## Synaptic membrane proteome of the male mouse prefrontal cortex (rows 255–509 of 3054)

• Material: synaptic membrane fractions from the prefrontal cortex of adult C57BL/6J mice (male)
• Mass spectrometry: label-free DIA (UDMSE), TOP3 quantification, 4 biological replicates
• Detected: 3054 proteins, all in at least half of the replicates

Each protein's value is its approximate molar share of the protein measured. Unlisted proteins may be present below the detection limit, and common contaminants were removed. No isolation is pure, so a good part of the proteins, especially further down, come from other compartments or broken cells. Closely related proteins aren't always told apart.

• Crmp1, Dihydropyrimidinase-related protein 1	940 ppm, known location: cytoplasm and cytoskeleton
• Sirpa, Tyrosine-protein phosphatase non-receptor type substrate 1	930 ppm, known location: membrane
• Ptprz1, Receptor-type tyrosine-protein phosphatase zeta	930 ppm, known location: cell membrane and secreted
• Prdx5, Peroxiredoxin-5, mitochondrial	920 ppm, known location: mitochondrion and cytoplasm
• Snph, Syntaphilin	920 ppm, known location: membrane and synapse
• Gatd3, Glutamine amidotransferase-like class 1 domain-containing protein 3, mitochondrial	920 ppm, known location: mitochondrion
• Adam22, Disintegrin and metalloproteinase domain-containing protein 22	910 ppm, known location: cell membrane and cell projection
• Myh10, Myosin-10	910 ppm, known location: cell projection and lamellipodium
• Ldhb, L-lactate dehydrogenase B chain	910 ppm, known location: cytoplasm and mitochondrion
• Gnaz, Guanine nucleotide-binding protein G(z) subunit alpha	910 ppm, known location: membrane
• Tomm40, Mitochondrial import receptor subunit TOM40 homolog	900 ppm, known location: mitochondrion
• Myo5a, Unconventional myosin-Va	900 ppm
• Shank3, SH3 and multiple ankyrin repeat domains protein 3	900 ppm, known location: cytoplasm and synapse
• Rala, Ras-related protein Ral-A	900 ppm, known location: cell membrane and cleavage furrow
• Septin3, Neuronal-specific septin-3	900 ppm, known location: cytoplasm and cytoskeleton
• Add1, Alpha-adducin	890 ppm, known location: cytoplasm and cytoskeleton
• Icam5, Intercellular adhesion molecule 5	890 ppm, known location: membrane
• Atp1b2, Sodium/potassium-transporting ATPase subunit beta-2	890 ppm, known location: cell membrane
• Chchd3, MICOS complex subunit Mic19	890 ppm, known location: mitochondrion and cytoplasm
• Dlgap2, Disks large-associated protein 2	890 ppm, known location: cell membrane and postsynaptic density
• Slc2a3, Solute carrier family 2, facilitated glucose transporter member 3	880 ppm, known location: cell membrane and perikaryon
• Uchl1, Ubiquitin carboxyl-terminal hydrolase isozyme L1	880 ppm, known location: cytoplasm and endoplasmic reticulum
• Ndufa13, NADH dehydrogenase [ubiquinone] 1 alpha subcomplex subunit 13	870 ppm, known location: mitochondrion and nucleus
• Ahcyl1, S-adenosylhomocysteine hydrolase-like protein 1	870 ppm, known location: endoplasmic reticulum and cytoplasm
• Bdh1, D-beta-hydroxybutyrate dehydrogenase, mitochondrial	870 ppm, known location: mitochondrion
• Hsp90b1, Endoplasmin	870 ppm, known location: endoplasmic reticulum and sarcoplasmic reticulum lumen
• Lrrc7, Leucine-rich repeat-containing protein 7	870 ppm, known location: cytoplasm and postsynaptic density
• Add2, Beta-adducin	870 ppm, known location: cytoplasm and cytoskeleton
• Gdap1l1, Ganglioside-induced differentiation-associated protein 1-like 1	860 ppm
• Rab2a, Ras-related protein Rab-2A	860 ppm, known location: endoplasmic reticulum and melanosome
• Cyb5b, Cytochrome b5 type B	860 ppm, known location: mitochondrion
• Ctnnd2, Catenin delta-2	860 ppm, known location: nucleus and cell junction
• Epb41l3, Band 4.1-like protein 3	850 ppm, known location: cytoplasm and cytoskeleton
• Ctnnd1, Catenin delta-1	850 ppm, known location: cell junction and adherens junction
• Fkbp8, Peptidyl-prolyl cis-trans isomerase FKBP8	850 ppm, known location: mitochondrion
• Ywhag, 14-3-3 protein gamma	850 ppm, known location: cytoplasm and cytosol
• Shisa7, Protein shisa-7	850 ppm, known location: postsynaptic density membrane
• Atp6v1d, V-type proton ATPase subunit D	850 ppm, known location: membrane and cytoplasmic vesicle
• Cox7a2, Cytochrome c oxidase subunit 7A2, mitochondrial	850 ppm, known location: mitochondrion
• Rims1, Regulating synaptic membrane exocytosis protein 1	850 ppm, known location: cell membrane and synapse
• Rtn3, Reticulon-3	850 ppm, known location: endoplasmic reticulum and Golgi
• Rab1b, Ras-related protein Rab-1B	840 ppm, known location: cytoplasm and membrane
• Gnaq, Guanine nucleotide-binding protein G(q) subunit alpha	840 ppm, known location: cell membrane and Golgi
• Gdap1, Ganglioside-induced differentiation-associated protein 1	840 ppm, known location: mitochondrion and cytoplasm
• Grm3, Metabotropic glutamate receptor 3	840 ppm, known location: cell membrane
• Sccpdh, Saccharopine dehydrogenase-like oxidoreductase	840 ppm
• Psap, Prosaposin	830 ppm, known location: secreted and lysosome
• Dpysl5, Dihydropyrimidinase-related protein 5	820 ppm, known location: cytoplasm
• Gnai2, Guanine nucleotide-binding protein G(i) subunit alpha-2	820 ppm, known location: cytoplasm and cytoskeleton
• Mtch1, Mitochondrial carrier homolog 1	820 ppm, known location: mitochondrion
• Rab14, Ras-related protein Rab-14	820 ppm, known location: recycling endosome and early endosome membrane
• Atad1, Outer mitochondrial transmembrane helix translocase	810 ppm, known location: mitochondrion and peroxisome
• Mga, MAX gene-associated protein	810 ppm, known location: nucleus
• Capza2, F-actin-capping protein subunit alpha-2	810 ppm
• Etfdh, Electron transfer flavoprotein-ubiquinone oxidoreductase, mitochondrial	810 ppm, known location: mitochondrion
• Vcp, Transitional endoplasmic reticulum ATPase	810 ppm, known location: cytoplasm and cytosol
• Snap47, Synaptosomal-associated protein 47	810 ppm, known location: endomembrane system and cytoplasm
• Rps19, Small ribosomal subunit protein eS19	810 ppm, known location: cytoplasm and nucleus
• Mcu, Calcium uniporter protein, mitochondrial	810 ppm, known location: mitochondrion
• Syngr3, Synaptogyrin-3	810 ppm, known location: cytoplasmic vesicle and secretory vesicle
• Slc25a14, Brain mitochondrial carrier protein 1	800 ppm, known location: mitochondrion
• Atp6v1c1, V-type proton ATPase subunit C 1	800 ppm, known location: cytoplasmic vesicle and secretory vesicle
• Gk, Glycerol kinase	800 ppm, known location: mitochondrion and nucleus
• Bsg, Basigin	800 ppm, known location: cell membrane and photoreceptor inner segment
• Wiz, Protein Wiz	800 ppm, known location: nucleus
• Hspa12a, Heat shock 70 kDa protein 12A	800 ppm, known location: cytoplasm and nucleus
• Cadm3, Cell adhesion molecule 3	800 ppm, known location: cell membrane and cell junction
• Ndufb5, NADH dehydrogenase [ubiquinone] 1 beta subcomplex subunit 5, mitochondrial	800 ppm, known location: mitochondrion
• Acsl6, Long-chain-fatty-acid--CoA ligase 6	790 ppm, known location: mitochondrion and peroxisome
• Pc, Pyruvate carboxylase, mitochondrial	790 ppm, known location: mitochondrion
• Dnah8, Dynein axonemal heavy chain 8	790 ppm, known location: cytoplasm and cytoskeleton
• Ank3, Ankyrin-3	790 ppm, known location: cytoplasm and cytoskeleton
• Ywhah, 14-3-3 protein eta	790 ppm, known location: cytoplasm
• Kmt2c, Histone-lysine N-methyltransferase 2C	790 ppm, known location: nucleus
• Rph3a, Rabphilin-3A	790 ppm, known location: cytoplasmic vesicle and secretory vesicle
• Grin1, Glutamate receptor ionotropic, NMDA 1	780 ppm, known location: cell membrane and postsynaptic cell membrane
• Cdc42, Cell division control protein 42 homolog	780 ppm, known location: cell membrane and midbody
• Cdh2, Cadherin-2	780 ppm, known location: cell membrane and sarcolemma
• Vsnl1, Visinin-like protein 1	780 ppm
• Chchd6, MICOS complex subunit Mic25	780 ppm, known location: mitochondrion
• Prdx3, Thioredoxin-dependent peroxide reductase, mitochondrial	780 ppm, known location: mitochondrion and cytoplasm
• Hepacam, Hepatic and glial cell adhesion molecule	780 ppm, known location: cytoplasm and cell membrane
• Uqcrq, Cytochrome b-c1 complex subunit 8	770 ppm, known location: mitochondrion
• Slc4a10, Sodium-driven chloride bicarbonate exchanger	770 ppm, known location: basolateral cell membrane and apical cell membrane
• Ppia, Peptidyl-prolyl cis-trans isomerase A	770 ppm, known location: cytoplasm and secreted
• Acta2, Actin, aortic smooth muscle	770 ppm, seen in 3 of 4, known location: cytoplasm and cytoskeleton
• Dnah3, Dynein axonemal heavy chain 3	770 ppm, known location: cytoplasm and cytoskeleton
• Skp1, S-phase kinase-associated protein 1	770 ppm
• Ap2b1, AP-2 complex subunit beta	770 ppm, known location: cell membrane and membrane
• Rab5a, Ras-related protein Rab-5A	760 ppm, known location: cell membrane and early endosome membrane
• Ndufb6, NADH dehydrogenase [ubiquinone] 1 beta subcomplex subunit 6	760 ppm, known location: mitochondrion
• Eef2, Elongation factor 2	760 ppm, known location: cytoplasm and nucleus
• Rgs8, Regulator of G-protein signaling 8	760 ppm, known location: cell membrane and membrane
• Pgam1, Phosphoglycerate mutase 1	760 ppm
• Tpi1, Triosephosphate isomerase	760 ppm, known location: cytoplasm
• Tkt, Transketolase	760 ppm
• Palm, Paralemmin-1	750 ppm, known location: cell membrane and cell projection
• Kcnma1, Calcium-activated potassium channel subunit alpha-1	750 ppm, known location: cell membrane
• Cnksr2, Connector enhancer of kinase suppressor of ras 2	750 ppm, known location: cytoplasm and membrane
• Prnp, Major prion protein	750 ppm, known location: cell membrane and Golgi
• Acsl5, Long-chain-fatty-acid--CoA ligase 5	750 ppm, known location: mitochondrion and endoplasmic reticulum
• Rhot1, Mitochondrial Rho GTPase 1	750 ppm, known location: mitochondrion
• Hsp90ab1, Heat shock protein HSP 90-beta	740 ppm, known location: cytoplasm and melanosome
• Chd7, Chromodomain-helicase-DNA-binding protein 7	740 ppm, known location: nucleus
• Rab18, Ras-related protein Rab-18	740 ppm, known location: endoplasmic reticulum and Golgi
• Mtx2, Metaxin-2	740 ppm, known location: mitochondrion
• Golga4, Golgin subfamily A member 4	740 ppm, known location: cytoplasm and Golgi
• Ywhab, 14-3-3 protein beta/alpha	740 ppm, known location: cytoplasm and melanosome
• Sod1, Superoxide dismutase [Cu-Zn]	740 ppm, known location: cytoplasm and nucleus
• Ndufa2, NADH dehydrogenase [ubiquinone] 1 alpha subcomplex subunit 2	740 ppm, known location: mitochondrion
• Slc4a4, Electrogenic sodium bicarbonate cotransporter 1	730 ppm, known location: basolateral cell membrane and cell membrane
• Tmod2, Tropomodulin-2	730 ppm, known location: cytoplasm and cytoskeleton
• Uba1, Ubiquitin-like modifier-activating enzyme 1	730 ppm, known location: cytoplasm and mitochondrion
• Rap2b, Ras-related protein Rap-2b	730 ppm, known location: recycling endosome membrane
• Gng12, Guanine nucleotide-binding protein G(I)/G(S)/G(O) subunit gamma-12	730 ppm, known location: cell membrane
• Pacsin1, Protein kinase C and casein kinase substrate in neurons protein 1	730 ppm, known location: cytoplasm and cell projection
• Herc2, E3 ubiquitin-protein ligase HERC2	730 ppm, known location: cytoplasm and cytoskeleton
• Abcb1a, ATP-dependent translocase ABCB1	720 ppm, known location: cell membrane and apical cell membrane
• Pcca, Propionyl-CoA carboxylase alpha chain, mitochondrial	720 ppm, known location: mitochondrion
• Igsf8, Immunoglobulin superfamily member 8	720 ppm, known location: cell membrane
• Ap2a1, AP-2 complex subunit alpha-1	720 ppm, known location: cell membrane and membrane
• Rims2, Regulating synaptic membrane exocytosis protein 2	720 ppm, known location: synapse and synaptosome
• Trim9, E3 ubiquitin-protein ligase TRIM9	720 ppm, known location: cytoplasm and cell projection
• Ndufs7, NADH dehydrogenase [ubiquinone] iron-sulfur protein 7, mitochondrial	720 ppm, known location: mitochondrion
• Rab3b, Ras-related protein Rab-3B	720 ppm, known location: cell membrane and Golgi
• Vapa, Vesicle-associated membrane protein-associated protein A	720 ppm, known location: endoplasmic reticulum and cell membrane
• Aifm1, Apoptosis-inducing factor 1, mitochondrial	720 ppm, known location: mitochondrion and cytoplasm
• Ep300, Histone acetyltransferase p300	720 ppm, known location: cytoplasm and nucleus
• Lnpep, Leucyl-cystinyl aminopeptidase	720 ppm, known location: cell membrane and endomembrane system
• Actr3, Actin-related protein 3	720 ppm, known location: cytoplasm and cytoskeleton
• Atp5mj, ATP synthase F(0) complex subunit j, mitochondrial	720 ppm, known location: mitochondrion
• Septin11, Septin-11	710 ppm, known location: cytoplasm and cytoskeleton
• Itpr3, Inositol 1,4,5-trisphosphate-gated calcium channel ITPR3	710 ppm, known location: endoplasmic reticulum and cytoplasmic vesicle
• Arfgap1, ADP-ribosylation factor GTPase-activating protein 1	710 ppm, known location: cytoplasm and Golgi
• Dnajc11, DnaJ homolog subfamily C member 11	710 ppm, known location: mitochondrion
• Myo7a, Unconventional myosin-VIIa	710 ppm, known location: cytoplasm and cell cortex
• Rnf213, E3 ubiquitin-protein ligase RNF213	700 ppm, known location: cytoplasm and cytosol
• Lama2, Laminin subunit alpha-2	700 ppm, known location: secreted and extracellular space
• Hba, Hemoglobin subunit alpha	700 ppm
• Mpp2, MAGUK p55 subfamily member 2	700 ppm, known location: cell projection and dendrite
• Stoml2, Stomatin-like protein 2, mitochondrial	700 ppm, known location: cell membrane and mitochondrion
• Olfm1, Noelin	700 ppm, known location: secreted and synapse
• Dclk1, Serine/threonine-protein kinase DCLK1	700 ppm
• Ly6h, Lymphocyte antigen 6H	700 ppm, known location: cell membrane
• Rhoa, Transforming protein RhoA	700 ppm, known location: cell membrane and cytoplasm
• Sorbs2, Sorbin and SH3 domain-containing protein 2	700 ppm, known location: cytoplasm and perinuclear region
• Macf1, Microtubule-actin cross-linking factor 1, isoforms 1/2/3/4	700 ppm, known location: cytoplasm and cytoskeleton
• Crocc, Rootletin	690 ppm, known location: cytoplasm and cytoskeleton
• Iars2, Isoleucine--tRNA ligase, mitochondrial	690 ppm, known location: mitochondrion
• Ppp3ca, Protein phosphatase 3 catalytic subunit alpha	690 ppm, known location: cytoplasm and cell membrane
• Syngr1, Synaptogyrin-1	690 ppm, known location: cytoplasmic vesicle and secretory vesicle
• Dync1h1, Cytoplasmic dynein 1 heavy chain 1	690 ppm, known location: cytoplasm and cytoskeleton
• Obscn, Obscurin	690 ppm, known location: cytoplasm and myofibril
• Mtx1, Metaxin-1	690 ppm, known location: mitochondrion
• Dlgap1, Disks large-associated protein 1	680 ppm, known location: cell membrane and postsynaptic density
• Mfn2, Mitofusin-2	680 ppm, known location: mitochondrion
• Lasp1, LIM and SH3 domain protein 1	680 ppm, known location: cytoplasm and cell cortex
• Auh, Methylglutaconyl-CoA hydratase, mitochondrial	680 ppm, known location: mitochondrion
• Epha4, Ephrin type-A receptor 4	680 ppm, known location: cell membrane and cell projection
• Tspan7, Tetraspanin-7	670 ppm, known location: membrane
• Gng7, Guanine nucleotide-binding protein G(I)/G(S)/G(O) subunit gamma-7	670 ppm, known location: cell membrane
• Gria3, Glutamate receptor 3	670 ppm, known location: cell membrane and postsynaptic cell membrane
• Actn2, Alpha-actinin-2	670 ppm, known location: cytoplasm and myofibril
• Cox6b1, Cytochrome c oxidase subunit 6B1	670 ppm, known location: mitochondrion
• Rab11b, Ras-related protein Rab-11B	670 ppm, known location: recycling endosome membrane and cytoplasmic vesicle
• Camkv, CaM kinase-like vesicle-associated protein	670 ppm, known location: cell membrane and cytoplasmic vesicle membrane
• Ndufb7, NADH dehydrogenase [ubiquinone] 1 beta subcomplex subunit 7	670 ppm, known location: mitochondrion
• Afg3l2, Mitochondrial inner membrane m-AAA protease component AFG3L2	660 ppm, known location: mitochondrion
• Hbb-b1, Hemoglobin subunit beta-1	660 ppm
• Aldh2, Aldehyde dehydrogenase, mitochondrial	660 ppm, known location: mitochondrion
• Sv2b, Synaptic vesicle glycoprotein 2B	660 ppm, known location: cytoplasmic vesicle and secretory vesicle
• Dpysl3, Dihydropyrimidinase-related protein 3	660 ppm, known location: cytoplasm and cell projection
• Pebp1, Phosphatidylethanolamine-binding protein 1	660 ppm, known location: cytoplasm
• Mctp1, Multiple C2 and transmembrane domain-containing protein 1	660 ppm, known location: cytoplasmic vesicle and secretory vesicle
• Mycbp2, E3 ubiquitin-protein ligase MYCBP2	650 ppm, known location: nucleus and cell projection
• Gpr158, Metabotropic glycine receptor	650 ppm, known location: cell membrane and postsynaptic cell membrane
• Hsp90aa1, Heat shock protein HSP 90-alpha	650 ppm, known location: nucleus and cytoplasm
• C1qbp, Complement component 1 Q subcomponent-binding protein, mitochondrial	650 ppm, known location: mitochondrion and nucleus
• Scamp1, Secretory carrier-associated membrane protein 1	650 ppm, known location: Golgi and recycling endosome membrane
• Gng13, Guanine nucleotide-binding protein G(I)/G(S)/G(O) subunit gamma-13	650 ppm, known location: cell membrane
• Rab5c, Ras-related protein Rab-5C	650 ppm, known location: cell membrane and early endosome membrane
• Prdx2, Peroxiredoxin-2	650 ppm, known location: cytoplasm
• Septin6, Septin-6	650 ppm, known location: cytoplasm and cytoskeleton
• Polr2a, DNA-directed RNA polymerase II subunit RPB1	640 ppm, known location: nucleus and cytoplasm
• Itpr1, Inositol 1,4,5-trisphosphate-gated calcium channel ITPR1	640 ppm, known location: endoplasmic reticulum and cytoplasmic vesicle
• H3c2, Histone H3.2	640 ppm, known location: nucleus and chromosome
• Tomm22, Mitochondrial import receptor subunit TOM22 homolog	640 ppm, known location: mitochondrion
• Tenm4, Teneurin-4	640 ppm, known location: cell membrane and cell projection
• Ndufs6, NADH dehydrogenase [ubiquinone] iron-sulfur protein 6, mitochondrial	640 ppm, known location: mitochondrion
• Skt, Sickle tail protein	640 ppm, known location: cytoplasm and cytoskeleton
• Blm, RecQ-like DNA helicase BLM	640 ppm, known location: nucleus
• Gria1, Glutamate receptor 1	640 ppm, known location: cell membrane and endoplasmic reticulum
• Epb41l1, Band 4.1-like protein 1	640 ppm, known location: cytoplasm and cytoskeleton
• Ryr1, Ryanodine receptor 1	630 ppm, known location: sarcoplasmic reticulum membrane
• Ccdc57, Coiled-coil domain-containing protein 57	630 ppm, known location: cytoplasm and cytoskeleton
• Stxbp5l, Syntaxin-binding protein 5-like	630 ppm, known location: cytoplasm and cell membrane
• Etfa, Electron transfer flavoprotein subunit alpha, mitochondrial	630 ppm, known location: mitochondrion
• Prkca, Protein kinase C alpha type	630 ppm, known location: cytoplasm and cell membrane
• Pfkp, ATP-dependent 6-phosphofructokinase, platelet type	630 ppm, known location: cytoplasm
• Ywhaq, 14-3-3 protein theta	630 ppm, known location: cytoplasm
• E0CYV9, Uncharacterized protein C4orf54 homolog	630 ppm
• Ddx6, Probable ATP-dependent RNA helicase DDX6	630 ppm, known location: cytoplasm and p-body
• Actr2, Actin-related protein 2	620 ppm, known location: cytoplasm and cytoskeleton
• Homer1, Homer protein homolog 1	620 ppm, known location: cytoplasm and postsynaptic density
• Ndufs5, NADH dehydrogenase [ubiquinone] iron-sulfur protein 5	620 ppm, known location: mitochondrion
• Tiprl, TIP41-like protein	620 ppm, known location: cytoplasm
• Kmt2d, Histone-lysine N-methyltransferase 2D	620 ppm, known location: nucleus
• Lonp1, Lon protease homolog, mitochondrial	620 ppm, known location: mitochondrion
• Dst, Dystonin	620 ppm, known location: cytoplasm and cytoskeleton
• Snap91, Clathrin coat assembly protein AP180	620 ppm, known location: cell membrane and membrane
• Ndufb10, NADH dehydrogenase [ubiquinone] 1 beta subcomplex subunit 10	620 ppm, known location: mitochondrion
• Cfl1, Cofilin-1	620 ppm, known location: nucleus and cytoplasm
• Slc25a46, Mitochondrial outer membrane protein SLC25A46	620 ppm, known location: mitochondrion
• Flot1, Flotillin-1	620 ppm, known location: cell membrane and endosome
• Pfkm, ATP-dependent 6-phosphofructokinase, muscle type	610 ppm, known location: cytoplasm and cell projection
• Acaa2, 3-ketoacyl-CoA thiolase, mitochondrial	610 ppm, known location: mitochondrion
• Eef1a2, Elongation factor 1-alpha 2	610 ppm, known location: endoplasmic reticulum
• Dlgap3, Disks large-associated protein 3	610 ppm, known location: cell membrane and postsynaptic density
• Cd200, OX-2 membrane glycoprotein	610 ppm, known location: cell membrane
• Synj1, Synaptojanin-1	610 ppm, known location: cytoplasm and perinuclear region
• Aldh6a1, Methylmalonate-semialdehyde/malonate-semialdehyde dehydrogenase [acylating], mitochondrial	610 ppm, known location: mitochondrion
• Pde2a, cGMP-dependent 3',5'-cyclic phosphodiesterase	600 ppm, known location: cytoplasm and mitochondrion
• Lgi1, Leucine-rich glioma-inactivated protein 1	600 ppm, known location: secreted and synapse
• Hnrnpk, Heterogeneous nuclear ribonucleoprotein K	600 ppm, known location: cytoplasm and nucleus
• Agk, Acylglycerol kinase, mitochondrial	600 ppm, known location: mitochondrion
• Dnaja3, DnaJ homolog subfamily A member 3, mitochondrial	600 ppm, known location: mitochondrion and cytoplasm
• Abcb8, Mitochondrial potassium channel ATP-binding subunit	600 ppm, known location: mitochondrion
• Sf3a3, Splicing factor 3A subunit 3	600 ppm, known location: nucleus
• Vapb, Vesicle-associated membrane protein-associated protein B	600 ppm, known location: endoplasmic reticulum
• Ubxn4, UBX domain-containing protein 4	590 ppm, known location: endoplasmic reticulum and nucleus
• Tubgcp2, Gamma-tubulin complex component 2	590 ppm, known location: cytoplasm and cytoskeleton
• Ckap5, Cytoskeleton-associated protein 5	590 ppm, known location: cytoplasm and cytoskeleton
• Echs1, Enoyl-CoA hydratase, mitochondrial	590 ppm, known location: mitochondrion
• Ninl, Ninein-like protein	590 ppm, known location: cytoplasm and cytoskeleton
• Arf3, ADP-ribosylation factor 3	590 ppm, known location: Golgi and cytoplasm
• Dnm1l, Dynamin-1-like protein	590 ppm, known location: cytoplasm and cytosol
• Cacng8, Voltage-dependent calcium channel gamma-8 subunit	590 ppm, known location: cell membrane and postsynaptic density membrane
• Acad9, Complex I assembly factor ACAD9, mitochondrial	590 ppm, known location: mitochondrion
• Atl1, Atlastin-1	590 ppm, known location: endoplasmic reticulum and Golgi
• Atp5mf, ATP synthase F(0) complex subunit f, mitochondrial	590 ppm, known location: mitochondrion
• Rplp0, Large ribosomal subunit protein uL10	590 ppm, known location: nucleus and cytoplasm
• Prkdc, DNA-dependent protein kinase catalytic subunit	580 ppm, known location: nucleus and nucleolus
• Armc10, Armadillo repeat-containing protein 10	580 ppm, known location: endoplasmic reticulum and mitochondrion
• Snca, Alpha-synuclein	580 ppm, known location: cytoplasm and membrane
• Fbxo41, F-box only protein 41	580 ppm
• Samm50, Sorting and assembly machinery component 50 homolog	580 ppm, known location: mitochondrion and cytoplasm
• Maob, Amine oxidase [flavin-containing] B	580 ppm, known location: mitochondrion
• Ndrg2, Protein NDRG2	580 ppm, known location: cytoplasm and perinuclear region
• Cct6a, T-complex protein 1 subunit zeta	570 ppm, known location: cytoplasm
• Akap5, A-kinase anchor protein 5	570 ppm, known location: postsynaptic recycling endosome membrane and cell projection
• Nipsnap1, Protein NipSnap homolog 1	570 ppm, known location: mitochondrion
• Cadm1, Cell adhesion molecule 1	570 ppm, known location: cell membrane and synaptic cell membrane
• Gabra1, Gamma-aminobutyric acid receptor subunit alpha-1	560 ppm, known location: postsynaptic cell membrane and cell membrane
• Slc25a18, Mitochondrial glutamate carrier 2	560 ppm, known location: mitochondrion
• Dpp10, Inactive dipeptidyl peptidase 10	560 ppm, known location: cell membrane